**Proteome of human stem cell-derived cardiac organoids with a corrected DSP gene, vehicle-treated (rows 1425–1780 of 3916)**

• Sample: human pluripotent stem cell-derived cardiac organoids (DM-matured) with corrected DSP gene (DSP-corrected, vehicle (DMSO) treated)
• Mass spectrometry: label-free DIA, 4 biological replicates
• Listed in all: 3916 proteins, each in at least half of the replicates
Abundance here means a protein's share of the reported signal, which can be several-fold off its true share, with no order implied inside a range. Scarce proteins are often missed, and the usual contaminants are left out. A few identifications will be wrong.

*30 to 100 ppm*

| gene | accession | protein name |
| --- | --- | --- |
| AAMDC | Q9H7C9 | Mth938 domain-containing protein |
| AARSD1 | Q9BTE6 | Alanyl-tRNA editing protein Aarsd1 |
| AASDHPPT | Q9NRN7 | L-aminoadipate-semialdehyde dehydrogenase-phosphopantetheinyl transferase |
| ABCD3 | P28288 | ATP-binding cassette sub-family D member 3 |
| ABCF1 | Q8NE71 | ATP-binding cassette sub-family F member 1 |
| ABHD11 | Q8NFV4 | sn-1-specific diacylglycerol lipase ABHD11 |
| ACBD3 | Q9H3P7 | Golgi resident protein GCP60 |
| ACLY | P53396 | ATP-citrate synthase |
| ACOT7 | O00154 | Cytosolic acyl coenzyme A thioester hydrolase |
| ACP2 | P11117 | Lysosomal acid phosphatase |
| ACYP1 | P07311 | Acylphosphatase-1 |
| ADK | P55263 | Adenosine kinase |
| ADSL | P30566 | Adenylosuccinate lyase |
| ADSS1 | Q8N142 | Adenylosuccinate synthetase isozyme 1 |
| AIMP2 | Q13155 | Aminoacyl tRNA synthase complex-interacting multifunctional protein 2 |
| AIP | O00170 | AH receptor-interacting protein |
| ALCAM | Q13740 | CD166 antigen |
| ANK2 | Q01484 | Ankyrin-2 |
| ANXA3 | P12429 | Annexin A3 |
| ANXA4 | P09525 | Annexin A4 |
| APOOL | Q6UXV4 | MICOS complex subunit MIC27 |
| ARMCX3 | Q9UH62 | Armadillo repeat-containing X-linked protein 3 |
| ARSA | P15289 | Arylsulfatase A |
| ARVCF | O00192 | Splicing regulator ARVCF |
| ATP2B1 | P20020 | Plasma membrane calcium-transporting ATPase 1 |
| ATP5MJ | P56378 | ATP synthase F(0) complex subunit j, mitochondrial |
| ATP6V0D1 | P61421 | V-type proton ATPase subunit d 1 |
| ATXN2L | Q8WWM7 | Ataxin-2-like protein |
| BAG2 | O95816 | BAG family molecular chaperone regulator 2 |
| BAK1 | Q16611 | Bcl-2 homologous antagonist/killer |
| BCKDHA | P12694 | 2-oxoisovalerate dehydrogenase subunit alpha, mitochondrial |
| BDH1 | Q02338 | D-beta-hydroxybutyrate dehydrogenase, mitochondrial |
| BPNT1 | O95861 | 3'(2'),5'-bisphosphate nucleotidase 1 |
| BTF3 | P20290 | Transcription factor BTF3 |
| C8orf82 | Q6P1X6 | UPF0598 protein C8orf82 |
| CACNA2D1 | P54289 | Voltage-dependent calcium channel subunit alpha-2/delta-1 |
| CAD | P27708 | Multifunctional protein CAD |
| CALD1 | Q05682 | Caldesmon |
| CAND2 | O75155 | Cullin-associated NEDD8-dissociated protein 2 |
| CAPRIN1 | Q14444 | Caprin-1 |
| CASP3 | P42574 | Caspase-3 |
| CBR1 | P16152 | Carbonyl reductase [NADPH] 1 |
| CBR4 | Q8N4T8 | 3-oxoacyl-[acyl-carrier-protein] reductase |
| CBX1 | P83916 | Chromobox protein homolog 1 |
| CCDC47 | Q96A33 | PAT complex subunit CCDC47 |
| CD109 | Q6YHK3 | CD109 antigen |
| CD151 | P48509 | CD151 antigen |
| CDK9 | P50750 | Cyclin-dependent kinase 9 |
| CHMP5 | Q9NZZ3 | Charged multivesicular body protein 5 |
| CHP1 | Q99653 | Calcineurin B homologous protein 1 |
| CKAP5 | Q14008 | Cytoskeleton-associated protein 5 |
| CLGN | O14967 | Calmegin |
| CLIC5 | Q9NZA1 | Chloride intracellular channel protein 5 |
| CLPP | Q16740 | ATP-dependent Clp protease proteolytic subunit, mitochondrial |
| CMAS | Q8NFW8 | N-acylneuraminate cytidylyltransferase |
| CMPK1 | P30085 | UMP-CMP kinase |
| CNN2 | Q99439 | Calponin-2 |
| CNP | P09543 | 2',3'-cyclic-nucleotide 3'-phosphodiesterase |
| COL12A1 | Q99715 | Collagen alpha-1(XII) chain |
| COLGALT1 | Q8NBJ5 | Procollagen galactosyltransferase 1 |
| COMT | P21964 | Catechol O-methyltransferase |
| COPG1/COPG2 | Q9Y678 | Coatomer subunit gamma-1 |
| COQ3 | Q9NZJ6 | Ubiquinone biosynthesis O-methyltransferase, mitochondrial |
| COQ5 | Q5HYK3 | 2-methoxy-6-polyprenyl-1,4-benzoquinol methylase, mitochondrial |
| COTL1 | Q14019 | Coactosin-like protein |
| COX20 | Q5RI15 | Cytochrome c oxidase assembly protein COX20, mitochondrial |
| CPNE1 | Q99829 | Copine-1 |
| CPOX | P36551 | Oxygen-dependent coproporphyrinogen-III oxidase, mitochondrial |
| CSDE1 | O75534 | Cold shock domain-containing protein E1 |
| CSTF2 | P33240 | Cleavage stimulation factor subunit 2 |
| CTHRC1 | Q96CG8 | Collagen triple helix repeat-containing protein 1 |
| CTPS1/CTPS2 | P17812 | CTP synthase 1 |
| CTPS2 | Q9NRF8 | CTP synthase 2 |
| CTSA | P10619 | Lysosomal protective protein |
| CTSC | P53634 | Dipeptidyl peptidase 1 |
| CTSL | P07711 | Procathepsin L |
| CUL3 | Q13618 | Cullin-3 |
| CZIB | Q9NWV4 | CXXC motif containing zinc binding protein |
| DDAH1 | O94760 | N(G),N(G)-dimethylarginine dimethylaminohydrolase 1 |
| DDRGK1 | Q96HY6 | DDRGK domain-containing protein 1 |
| DDX19B/DDX19A | Q9UMR2 | ATP-dependent RNA helicase DDX19B |
| DDX46 | Q7L014 | Probable ATP-dependent RNA helicase DDX46 |
| DHTKD1 | Q96HY7 | 2-oxoadipate dehydrogenase complex component E1 |
| DIABLO | Q9NR28 | Diablo IAP-binding mitochondrial protein |
| DIDO1 | Q9BTC0 | Death-inducer obliterator 1 |
| DNAJB11 | Q9UBS4 | DnaJ homolog subfamily B member 11 |
| DNPEP | Q9ULA0 | Aspartyl aminopeptidase |
| DPM1 | O60762 | Dolichol-phosphate mannosyltransferase subunit 1 |
| DRAP1 | Q14919 | Dr1-associated corepressor |
| DRG2 | P55039 | Developmentally-regulated GTP-binding protein 2 |
| DUSP3 | P51452 | Dual specificity protein phosphatase 3 |
| ECHDC1 | Q9NTX5 | Ethylmalonyl-CoA decarboxylase |
| ECI2 | O75521 | Enoyl-CoA delta isomerase 2 |
| EDC4 | Q6P2E9 | Enhancer of mRNA-decapping protein 4 |
| EDIL3 | O43854 | EGF-like repeat and discoidin I-like domain-containing protein 3 |
| EEF1E1 | O43324 | Eukaryotic translation elongation factor 1 epsilon-1 |
| EIF1B/EIF1 | O60739 | Eukaryotic translation initiation factor 1b |
| EIF2AK2 | P19525 | Interferon-induced, double-stranded RNA-activated protein kinase |
| EIF2S2 | P20042 | Eukaryotic translation initiation factor 2 subunit 2 |
| EIF3D | O15371 | Eukaryotic translation initiation factor 3 subunit D |
| EIF3G | O75821 | Eukaryotic translation initiation factor 3 subunit G |
| EIF4B | P23588 | Eukaryotic translation initiation factor 4B |
| EIF4G1 | Q04637 | Eukaryotic translation initiation factor 4 gamma 1 |
| EIF4G2 | P78344 | Eukaryotic translation initiation factor 4 gamma 2 |
| EIF5 | P55010 | Eukaryotic translation initiation factor 5 |
| EIF5B | O60841 | Eukaryotic translation initiation factor 5B |
| ELOC | Q15369 | Elongin-C |
| EMD | P50402 | Emerin |
| EML2 | O95834 | Echinoderm microtubule-associated protein-like 2 |
| ENAH | Q8N8S7 | Protein enabled homolog |
| EPB41L2 | O43491 | Band 4.1-like protein 2 |
| ERGIC1 | Q969X5 | Endoplasmic reticulum-Golgi intermediate compartment protein 1 |
| ERO1A | Q96HE7 | ERO1-like protein alpha |
| ERP44 | Q9BS26 | Endoplasmic reticulum resident protein 44 |
| FAM136A | Q96C01 | Protein FAM136A |
| FARP1 | Q9Y4F1 | FERM, ARHGEF and pleckstrin domain-containing protein 1 |
| FBLN2 | P98095 | Fibulin-2 |
| FLNB | O75369 | Filamin-B |
| FN3KRP | Q9HA64 | Ketosamine-3-kinase |
| FXN | Q16595 | Frataxin, mitochondrial |
| FXR1 | P51114 | RNA-binding protein FXR1 |
| FZD1 | Q9UP38 | Frizzled-1 |
| G6PD | P11413 | Glucose-6-phosphate 1-dehydrogenase |
| GALK1 | P51570 | Galactokinase |
| GALM | Q96C23 | Galactose mutarotase |
| GAMT | Q14353 | Guanidinoacetate N-methyltransferase |
| GCAT | O75600 | 2-amino-3-ketobutyrate coenzyme A ligase, mitochondrial |
| GCN1 | Q92616 | Stalled ribosome sensor GCN1 |
| GFUS | Q13630 | GDP-L-fucose synthase |
| GGH | Q92820 | Gamma-glutamyl hydrolase |
| GHITM | Q9H3K2 | Growth hormone-inducible transmembrane protein |
| GM2A | P17900 | Ganglioside GM2 activator |
| GMPS | P49915 | GMP synthase [glutamine-hydrolyzing] |
| GNAS | Q5JWF2 | Guanine nucleotide-binding protein G(s) subunit alpha isoforms XLas |
| GPAA1 | O43292 | GPI-anchor transamidase component GPAA1 |
| GPD2 | P43304 | Glycerol-3-phosphate dehydrogenase, mitochondrial |
| GPX8 | Q8TED1 | Probable glutathione peroxidase 8 |
| GRB2 | P62993 | Growth factor receptor-bound protein 2 |
| GSS | P48637 | Glutathione synthetase |
| HACD3 | Q9P035 | Very-long-chain (3R)-3-hydroxyacyl-CoA dehydratase 3 |
| HAGH | Q16775 | Hydroxyacylglutathione hydrolase, mitochondrial |
| HARS1/HARS2 | P12081 | Histidine--tRNA ligase, cytoplasmic |
| HDHD5 | Q9BXW7 | Haloacid dehalogenase-like hydrolase domain-containing 5 |
| HEBP1 | Q9NRV9 | Heme-binding protein 1 |
| HEXB | P07686 | Beta-hexosaminidase subunit beta |
| HIBCH | Q6NVY1 | 3-hydroxyisobutyryl-CoA hydrolase, mitochondrial |
| HSD17B8 | Q92506 | (3R)-3-hydroxyacyl-CoA dehydrogenase |
| HSPH1 | Q92598 | Heat shock protein 105 kDa |
| IDE | P14735 | Insulin-degrading enzyme |
| IGF2R | P11717 | Cation-independent mannose-6-phosphate receptor |
| IGFBP5 | P24593 | Insulin-like growth factor-binding protein 5 |
| ILK | Q13418 | Scaffold protein ILK |
| ILVBL | A1L0T0 | 2-hydroxyacyl-CoA lyase 2 |
| IMPDH2 | P12268 | Inosine-5'-monophosphate dehydrogenase 2 |
| IRF2BPL | Q9H1B7 | Probable E3 ubiquitin-protein ligase IRF2BPL |
| IRGQ | Q8WZA9 | Immunity-related GTPase family Q protein |
| KANK2 | Q63ZY3 | KN motif and ankyrin repeat domain-containing protein 2 |
| KLC1 | Q07866 | Kinesin light chain 1 |
| KPNA6 | O60684 | Importin subunit alpha-7 |
| KYAT3 | Q6YP21 | Kynurenine--oxoglutarate transaminase 3 |
| LARP1/LARP1B | Q6PKG0 | La-related protein 1 |
| LAS1L | Q9Y4W2 | Ribosomal biogenesis protein LAS1L |
| LGALS3BP | Q08380 | Galectin-3-binding protein |
| LMAN2L | Q9H0V9 | VIP36-like protein |
| LMOD2 | Q6P5Q4 | Leiomodin-2 |
| LNPEP | Q9UIQ6 | Leucyl-cystinyl aminopeptidase |
| LRP1 | Q07954 | Prolow-density lipoprotein receptor-related protein 1 |
| LSM7 | Q9UK45 | U6 snRNA-associated Sm-like protein LSm7 |
| LZIC | Q8WZA0 | Protein LZIC |
| MACF1 | Q9UPN3 | Microtubule-actin cross-linking factor 1, isoforms 1/2/3/4/5 |
| MAIP1 | Q8WWC4 | m-AAA protease-interacting protein 1, mitochondrial |
| MAN2B1 | O00754 | Lysosomal alpha-mannosidase |
| MANF | P55145 | Mesencephalic astrocyte-derived neurotrophic factor |
| MAP1B | P46821 | Microtubule-associated protein 1B |
| MAP3K20 | Q9NYL2 | Mitogen-activated protein kinase kinase kinase 20 |
| MAPRE3 | Q9UPY8 | Microtubule-associated protein RP/EB family member 3 |
| MCAM | P43121 | Cell surface glycoprotein MUC18 |
| MDK | P21741 | Midkine |
| ME2 | P23368 | NAD-dependent malic enzyme, mitochondrial |
| ME3 | Q16798 | NADP-dependent malic enzyme, mitochondrial |
| MESD | Q14696 | LRP chaperone MESD |
| METAP1 | P53582 | Methionine aminopeptidase 1 |
| METAP2 | P50579 | Methionine aminopeptidase 2 |
| MLYCD | O95822 | Malonyl-CoA decarboxylase, mitochondrial |
| MMP15 | P51511 | Matrix metalloproteinase-15 |
| MMUT | P22033 | Methylmalonyl-CoA mutase, mitochondrial |
| MOGS | Q13724 | Mannosyl-oligosaccharide glucosidase |
| MRE11 | P49959 | Double-strand break repair protein MRE11 |
| MRPL16 | Q9NX20 | Large ribosomal subunit protein uL16m |
| MRPL19 | P49406 | Large ribosomal subunit protein bL19m |
| MRPL2 | Q5T653 | Large ribosomal subunit protein uL2m |
| MRPL39 | Q9NYK5 | Large ribosomal subunit protein mL39 |
| MRPL45 | Q9BRJ2 | Large ribosomal subunit protein mL45 |
| MRPL50 | Q8N5N7 | Large ribosomal subunit protein mL50 |
| MRPL58 | Q14197 | Large ribosomal subunit protein mL62 |
| MRPL9 | Q9BYD2 | Large ribosomal subunit protein bL9m |
| MRPS18B | Q9Y676 | Small ribosomal subunit protein mS40 |
| MRPS22 | P82650 | Small ribosomal subunit protein mS22 |
| MRPS23 | Q9Y3D9 | Small ribosomal subunit protein mS23 |
| MRPS27 | Q92552 | Small ribosomal subunit protein mS27 |
| MRPS35 | P82673 | Small ribosomal subunit protein mS35 |
| MRPS5 | P82675 | Small ribosomal subunit protein uS5m |
| MRPS9 | P82933 | Small ribosomal subunit protein uS9m |
| MT-CO1 | P00395 | Cytochrome c oxidase subunit 1 |
| MT-ND1 | P03886 | NADH-ubiquinone oxidoreductase chain 1 |
| MTARC2 | Q969Z3 | Mitochondrial amidoxime reducing component 2 |
| MTCH1 | Q9NZJ7 | Mitochondrial carrier homolog 1 |
| MTFR1L | Q9H019 | Mitochondrial fission regulator 1-like |
| MYEF2 | Q9P2K5 | Myelin expression factor 2 |
| MYG1 | Q9HB07 | MYG1 exonuclease |
| MYL1 | P05976 | Myosin light chain 1/3, skeletal muscle isoform |
| NAGK | Q9UJ70 | N-acetyl-D-glucosamine kinase |
| NAPRT | Q6XQN6 | Nicotinate phosphoribosyltransferase |
| NDUFA7 | O95182 | NADH dehydrogenase [ubiquinone] 1 alpha subcomplex subunit 7 |
| NDUFB1 | O75438 | NADH dehydrogenase [ubiquinone] 1 beta subcomplex subunit 1 |
| NFU1 | Q9UMS0 | NFU1 iron-sulfur cluster scaffold homolog, mitochondrial |
| NHLRC2 | Q8NBF2 | NHL repeat-containing protein 2 |
| NMNAT1 | Q9HAN9 | Nicotinamide/nicotinic acid mononucleotide adenylyltransferase 1 |
| NOMO2/NOMO3/NOMO1 | Q5JPE7 | BOS complex subunit NOMO2 |
| NPPA | P01160 | Natriuretic peptides A |
| NUBP2 | Q9Y5Y2 | Cytosolic Fe-S cluster assembly factor NUBP2 |
| NUP133 | Q8WUM0 | Nuclear pore complex protein Nup133 |
| NUP62 | P37198 | Nuclear pore glycoprotein p62 |
| OPLAH | O14841 | 5-oxoprolinase |
| OSGEP | Q9NPF4 | tRNA N6-adenosine threonylcarbamoyltransferase |
| PACS1 | Q6VY07 | Phosphofurin acidic cluster sorting protein 1 |
| PAXX | Q9BUH6 | Protein PAXX |
| PBDC1 | Q9BVG4 | Protein PBDC1 |
| PCYT1A | P49585 | Choline-phosphate cytidylyltransferase A |
| PDCD5 | O14737 | Programmed cell death protein 5 |
| PDPR | Q8NCN5 | Pyruvate dehydrogenase phosphatase regulatory subunit, mitochondrial |
| PDXK | O00764 | Pyridoxal kinase |
| PDXP | Q96GD0 | Chronophin |
| PELP1 | Q8IZL8 | Proline-, glutamic acid- and leucine-rich protein 1 |
| PFDN2 | Q9UHV9 | Prefoldin subunit 2 |
| PFDN6 | O15212 | Prefoldin subunit 6 |
| PFKL | P17858 | ATP-dependent 6-phosphofructokinase, liver type |
| PHPT1 | Q9NRX4 | 14 kDa phosphohistidine phosphatase |
| PICALM | Q13492 | Phosphatidylinositol-binding clathrin assembly protein |
| PIN1 | Q13526 | Peptidyl-prolyl cis-trans isomerase NIMA-interacting 1 |
| PKN2 | Q16513 | Serine/threonine-protein kinase N2 |
| PLAA | Q9Y263 | Phospholipase A-2-activating protein |
| PLBD2 | Q8NHP8 | Putative phospholipase B-like 2 |
| PLPBP | O94903 | Pyridoxal phosphate homeostasis protein |
| PLS3 | P13797 | Plastin-3 |
| PMM1 | Q92871 | Phosphomannomutase 1 |
| PMPCB | O75439 | Mitochondrial-processing peptidase subunit beta |
| PMVK | Q15126 | Phosphomevalonate kinase |
| POLR2B | P30876 | DNA-directed RNA polymerase II subunit RPB2 |
| POLR2C | P19387 | DNA-directed RNA polymerase II subunit RPB3 |
| POR | P16435 | NADPH--cytochrome P450 reductase |
| PPIC | P45877 | Peptidyl-prolyl cis-trans isomerase C |
| PPP1R14C | Q8TAE6 | Protein phosphatase 1 regulatory subunit 14C |
| PRAF2 | O60831 | PRA1 family protein 2 |
| PRKAA1 | Q13131 | 5'-AMP-activated protein kinase catalytic subunit alpha-1 |
| PRKAA2 | P54646 | 5'-AMP-activated protein kinase catalytic subunit alpha-2 |
| PROS1 | P07225 | Vitamin K-dependent protein S |
| PRUNE1 | Q86TP1 | Exopolyphosphatase PRUNE1 |
| PSIP1 | O75475 | PC4 and SFRS1-interacting protein |
| PSMD9 | O00233 | 26S proteasome non-ATPase regulatory subunit 9 |
| PTCD3 | Q96EY7 | Small ribosomal subunit protein mS39 |
| PTGR1 | Q14914 | Prostaglandin reductase 1 |
| PTGR2 | Q8N8N7 | Prostaglandin reductase 2 |
| PTGR3 | Q8N4Q0 | Prostaglandin reductase 3 |
| PTN | P21246 | Pleiotrophin |
| PTPN11 | Q06124 | Tyrosine-protein phosphatase non-receptor type 11 |
| PUDP | Q08623 | Pseudouridine-5'-phosphatase |
| PURA | Q00577 | Transcriptional activator protein Pur-alpha |
| PXDN | Q92626 | Peroxidasin homolog |
| PYCR1/PYCR2 | P32322 | Pyrroline-5-carboxylate reductase 1, mitochondrial |
| Q6ZSR9 | Q6ZSR9 | Uncharacterized protein FLJ45252 |
| RAB14 | P61106 | Ras-related protein Rab-14 |
| RAB18 | Q9NP72 | Ras-related protein Rab-18 |
| RAB8A/RAB8B | P61006 | Ras-related protein Rab-8A |
| RAD23A | P54725 | UV excision repair protein RAD23 homolog A |
| RBM12 | Q9NTZ6 | RNA-binding protein 12 |
| RBM3 | P98179 | RNA-binding protein 3 |
| RDH11 | Q8TC12 | Retinol dehydrogenase 11 |
| RFTN1 | Q14699 | Raftlin |
| RHOT1 | Q8IXI2 | Mitochondrial Rho GTPase 1 |
| RIDA | P52758 | 2-iminobutanoate/2-iminopropanoate deaminase |
| RNF40 | O75150 | E3 ubiquitin-protein ligase BRE1B |
| RRAS | P10301 | Ras-related protein R-Ras |
| RRP9 | O43818 | U3 small nucleolar RNA-interacting protein 2 |
| SARS1 | P49591 | Serine--tRNA ligase, cytoplasmic |
| SART3 | Q15020 | Spliceosome associated factor 3, U4/U6 recycling protein |
| SCAMP3 | O14828 | Secretory carrier-associated membrane protein 3 |
| SCFD1 | Q8WVM8 | Sec1 family domain-containing protein 1 |
| SCP2 | P22307 | Sterol carrier protein 2 |
| SDR39U1 | Q9NRG7 | Epimerase family protein SDR39U1 |
| SEC11A | P67812 | Signal peptidase complex catalytic subunit SEC11A |
| SEC13 | P55735 | Protein SEC13 homolog |
| SERPINB1 | P30740 | Leukocyte elastase inhibitor |
| SF3B4 | Q15427 | Splicing factor 3B subunit 4 |
| SGSH | P51688 | N-sulphoglucosamine sulphohydrolase |
| SH3GLB1 | Q9Y371 | Endophilin-B1 |
| SH3GLB2 | Q9NR46 | Endophilin-B2 |
| SLK | Q9H2G2 | STE20-like serine/threonine-protein kinase |
| SMARCB1 | Q12824 | SWI/SNF-related matrix-associated actin-dependent regulator of chromatin subfamily B member 1 |
| SMARCC2 | Q8TAQ2 | SWI/SNF complex subunit SMARCC2 |
| SMARCE1 | Q969G3 | SWI/SNF-related matrix-associated actin-dependent regulator of chromatin subfamily E member 1 |
| SNCA | P37840 | Alpha-synuclein |
| SNRNP40 | Q96DI7 | U5 small nuclear ribonucleoprotein 40 kDa protein |
| SNRPD1 | P62314 | Small nuclear ribonucleoprotein Sm D1 |
| SNX18 | Q96RF0 | Sorting nexin-18 |
| SNX2 | O60749 | Sorting nexin-2 |
| SPCS3 | P61009 | Signal peptidase complex subunit 3 |
| SPG7 | Q9UQ90 | Mitochondrial inner membrane m-AAA protease component paraplegin |
| SPRYD4 | Q8WW59 | SPRY domain-containing protein 4 |
| SRP54 | P61011 | Signal recognition particle subunit SRP54 |
| SRSF11 | Q05519 | Serine/arginine-rich splicing factor 11 |
| STAT1 | P42224 | Signal transducer and activator of transcription 1-alpha/beta |
| STBD1 | O95210 | Starch-binding domain-containing protein 1 |
| STRBP | Q96SI9 | Spermatid perinuclear RNA-binding protein |
| STRN3 | Q13033 | Striatin-3 |
| STT3A | P46977 | Dolichyl-diphosphooligosaccharide--protein glycosyltransferase subunit STT3A |
| STX12 | Q86Y82 | Syntaxin-12 |
| SUGP2 | Q8IX01 | SURP and G-patch domain-containing protein 2 |
| TAGLN3 | Q9UI15 | Transgelin-3 |
| TARS2 | Q9BW92 | Threonine--tRNA ligase, mitochondrial |
| TBC1D17 | Q9HA65 | TBC1 domain family member 17 |
| TBCB | Q99426 | Tubulin-folding cofactor B |
| TCERG1 | O14776 | Transcription elongation regulator 1 |
| TFRC | P02786 | Transferrin receptor protein 1 |
| TGFBI | Q15582 | Transforming growth factor-beta-induced protein ig-h3 |
| TIAL1/TIA1 | Q01085 | Nucleolysin TIAR |
| TIMM50 | Q3ZCQ8 | Mitochondrial import inner membrane translocase subunit TIM50 |
| TINAGL1 | Q9GZM7 | Tubulointerstitial nephritis antigen-like |
| TMED1 | Q13445 | Transmembrane emp24 domain-containing protein 1 |
| TMEM11 | P17152 | Transmembrane protein 11, mitochondrial |
| TMEM14C | Q9P0S9 | Transmembrane protein 14C |
| TMEM245 | Q9H330 | Transmembrane protein 245 |
| TMEM263 | Q8WUH6 | Transmembrane protein 263 |
| TMEM43 | Q9BTV4 | Transmembrane protein 43 |
| TOR1AIP1 | Q5JTV8 | Torsin-1A-interacting protein 1 |
| TP53I3 | Q53FA7 | Quinone oxidoreductase PIG3 |
| TRMT112 | Q9UI30 | Multifunctional methyltransferase subunit TRM112-like protein |
| TXNRD1 | Q16881 | Thioredoxin reductase 1, cytoplasmic |
| TXNRD2 | Q9NNW7 | Thioredoxin reductase 2, mitochondrial |
| UBA6 | A0AVT1 | Ubiquitin-like modifier-activating enzyme 6 |
| UBAP2L | Q14157 | Ubiquitin-associated protein 2-like |
| UBE2H | P62256 | Ubiquitin-conjugating enzyme E2 H |
| UBR4 | Q5T4S7 | E3 ubiquitin-protein ligase UBR4 |
| UCHL1 | P09936 | Ubiquitin carboxyl-terminal hydrolase isozyme L1 |
| UGDH | O60701 | UDP-glucose 6-dehydrogenase |
| USP9Y/USP9X | O00507 | Ubiquitin carboxyl-terminal hydrolase 9Y |
| VCAM1 | P19320 | Vascular cell adhesion protein 1 |
| VPS25 | Q9BRG1 | Vacuolar protein-sorting-associated protein 25 |
| VPS4A | Q9UN37 | Vacuolar protein sorting-associated protein 4A |
| VTA1 | Q9NP79 | Vacuolar protein sorting-associated protein VTA1 homolog |
| XPO7 | Q9UIA9 | Exportin-7 |
| XPOT | O43592 | Exportin-T |
| YAP1 | P46937 | Transcriptional coactivator YAP1 |
| YBX3 | P16989 | Y-box-binding protein 3 |
| ZC3H14 | Q6PJT7 | Zinc finger CCCH domain-containing protein 14 |
| ZNF185 | O15231 | Zinc finger protein 185 |